Neurospora crassa NCU03207 – Ran GTPase activating protein 1

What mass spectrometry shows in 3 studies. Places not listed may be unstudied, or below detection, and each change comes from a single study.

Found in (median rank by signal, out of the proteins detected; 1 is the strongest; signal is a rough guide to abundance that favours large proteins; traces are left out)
• cultured cells — #550 of 3200 (2 studies, 440 to 660)
• conidia — #660 of 3600 (1 study)
• mycelium — #850 of 3600 (1 study)